Escherichia coli Dihydroorotate dehydrogenase (quinone) (pyrD)

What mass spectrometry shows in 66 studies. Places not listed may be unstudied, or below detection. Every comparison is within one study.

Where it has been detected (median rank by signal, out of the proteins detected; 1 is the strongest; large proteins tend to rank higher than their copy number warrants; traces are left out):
cultured cells (Escherichia coli with Escherichia virus T7)	#710 of 2700 (1 study)
biofilm	#640 of 2100 (2 studies, 230 to 1000)
bdelloplasts (Escherichia coli with Bdellovibrio bacteriovorus)	#370 of 670 (1 study)
cultured cells	#670 of 1900 (50 studies, middle half 500 to 930)
cultured cells (Escherichia coli with Eggerthella lenta)	#610 of 1300 (1 study)
cultured cells (Escherichia coli with Escherichia phage hildybeyeler)	#1100 of 2400 (1 study)
SNU-C5 cells (Homo sapiens with Escherichia coli)	#5800 of 9100 (1 study)

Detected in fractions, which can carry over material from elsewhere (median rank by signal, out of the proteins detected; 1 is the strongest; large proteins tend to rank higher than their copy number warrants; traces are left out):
cultured cells, membrane vesicles, gradient fraction 4	#70 of 2000 (1 study)
cultured cells, membrane vesicles, gradient fraction 5	#76 of 2000 (1 study)
cultured cells, membrane vesicles, gradient fraction 3	#83 of 1600 (1 study)
cultured cells, membrane vesicles, gradient fraction 6	#120 of 2000 (1 study)
cultured cells, membrane vesicles, gradient fraction 11	#180 of 1900 (1 study)
cultured cells, membrane vesicles, gradient fraction 7	#190 of 2000 (1 study)
cultured cells, membranes	#180 of 1600 (2 studies, 120 to 240)
cultured cells, insoluble fraction	#210 of 2000 (2 studies, 88 to 340)
cultured cells, Tris/Triton X-100-soluble fraction	#160 of 820 (1 study)
cultured cells, 40S particles	#220 of 1000 (1 study)
cultured cells, 50S ribosomal particles	#210 of 860 (1 study)
cultured cells, membrane vesicles, gradient fraction 8	#330 of 2000 (1 study)
cultured cells, 20S particles	#280 of 1100 (1 study)
cultured cells, 30S ribosomal particles	#290 of 1000 (1 study)
cultured cells, soluble fraction	#560 of 2100 (1 study)

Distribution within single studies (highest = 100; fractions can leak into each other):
fractions of cultured cells: membrane vesicles, gradient fraction 4 100, membrane vesicles, gradient fraction 5 78, membrane vesicles, gradient fraction 3 76, membranes 54, down to membrane vesicles 22
fractions of cultured cells: Tris/Triton X-100-soluble fraction 100

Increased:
pta mutant vs wild type — Escherichia coli cells — 1.6-fold (n=3)
periplasmic hGH production (DsbA signal peptide) vs empty vector — Escherichia coli W3110 Δrha cells carrying a rhamnose-inducible expression vector, grown in LB — quantified only in DsbA-hGH (n=3)
periplasmic hGH production (Hbp signal peptide) vs empty vector — Escherichia coli W3110 Δrha cells carrying a rhamnose-inducible expression vector, grown in LB — quantified only in Hbp-hGH (n=3)
periplasmic hGH production (OmpA signal peptide) vs empty vector — Escherichia coli W3110 Δrha cells carrying a rhamnose-inducible expression vector, grown in LB — quantified only in OmpA-hGH (n=3)
periplasmic hGH production (PhoA signal peptide) vs empty vector — Escherichia coli W3110 Δrha cells carrying a rhamnose-inducible expression vector, grown in LB — quantified only in PhoA-hGH (n=3)
90 min outgrowth vs stationary phase (0 min) — Escherichia coli K-12 cells growing in LB — 7-fold (n=2)
lon E240K suppressor vs rnpA49 parent, both at 30 C — Escherichia coli K-12 MG1655 cultures — 2-fold (n=2)
lon E240K suppressor vs rnpA49 parent, both at 40 C — Escherichia coli K-12 MG1655 cultures — 1.7-fold (n=2)
5x rnpA49 amplification vs rnpA49 parent, both at 30 C — Escherichia coli K-12 MG1655 cultures — 1.5-fold (n=2)
5x rnpA49 amplification vs rnpA49 parent, both at 40 C — Escherichia coli K-12 MG1655 cultures — 1.4-fold (n=2)
corramycin (0.125x MIC) vs DMSO — Escherichia coli ATCC 25922 cells grown in LB to early stationary phase — 1.7-fold (n=4)
evolved K4Me2 vs K4e parental strain, during mevalonate production — engineered formatotrophic Escherichia coli K4 strains carrying the mevalonate pathway plasmid — 3.1-fold (n=4)
glucose plus casamino acids vs glucose only, strain LY177 — Escherichia coli cells grown in M9 minimal medium — 1.9-fold (n=3)
tolC ybjP double deletion vs wild type, exponential phase — Escherichia coli BW25113 cells grown in Mueller Hinton broth, exponential phase — 2-fold (n=3)
EPEC-0 infection (2 h) vs uninfected — human SNU-C5 colorectal cancer cells — 8.7-fold (n=2)
EPEC-1 TirAA infection (2 h) vs uninfected — human SNU-C5 colorectal cancer cells — 49-fold (n=2)

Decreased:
editing-deficient IleRS vs wild-type IleRS, both with clpB deletion and valine added — Escherichia coli K-12 cells — 2.3-fold (n=4)
editing-deficient IleRS vs wild-type IleRS, both with clpB deletion and norvaline added — Escherichia coli K-12 cells — 2-fold (n=4)
valine added vs no addition, editing-deficient IleRS with clpB deletion — Escherichia coli K-12 cells — 2-fold (n=4)
norvaline added vs no addition, editing-deficient IleRS with clpB deletion — Escherichia coli K-12 cells — 2.3-fold (n=4); this study has 2 more such comparisons
combined ettA, uup, yheS and ybiT deletion vs wild type — Escherichia coli BW25113 total proteome — 1.5-fold (n=2)
human serum vs RPMI medium, 2 h — Escherichia coli clinical strain B36 cells — 1.8-fold (n=6)
aerobic vs anaerobic growth, wild type — Escherichia coli K-12 MG1655 cells grown in MOPS glucose minimal medium — 2.3-fold (n=3)
rpoB H526Y mutant vs wild type — Escherichia coli MG1655 cultures grown to mid-log phase — 1.9-fold (n=3)
early stationary phase vs exponential phase — OOPS interphase (protein-RNA adducts) from UV-cross-linked Escherichia coli K-12 DH5α cells grown in M9LB medium — 1.9-fold (n=3)
mnmA deletion vs wild type — Escherichia coli BW25113 cells grown anaerobically in LB with nitrate — 1.8-fold (n=3)
evolved K4Me1 vs K4e parental strain — engineered formatotrophic Escherichia coli K4 strains — 2.5-fold (n=3)
Resc4 expression vs natural metC expression — soluble fraction of E. coli delta metC cells grown in minimal medium to stationary phase — 2.6-fold (n=3)

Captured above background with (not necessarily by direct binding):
PL5 probe enrichment vs DMSO — probe-labelled proteins enriched from live Escherichia coli K12 ΔpdxJ cells — 5-fold (n=3)
PL6 probe enrichment vs DMSO — probe-labelled proteins enriched from live Escherichia coli K12 ΔpdxJ cells — 4.6-fold (n=3)
PL8 probe enrichment vs DMSO — probe-labelled proteins enriched from live Escherichia coli K12 ΔpdxJ cells — 3-fold (n=3)
PL10 probe enrichment vs DMSO — probe-labelled proteins enriched from live Escherichia coli K12 ΔpdxJ cells — 2.1-fold (n=3)
DXPS-ABP 1 adduct pull-down vs biotin control — pull-downs from Escherichia coli MG1655 lysate with immobilized DXPS-ABP 1 adducts — 2.1-fold (n=3, technical repeats)

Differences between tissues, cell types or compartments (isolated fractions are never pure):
Tris/Triton X-100-soluble fraction vs Tris-soluble fraction — Escherichia coli K-12 MG1655 cells grown in LB to early stationary phase — quantified only in Triton-soluble (n=3)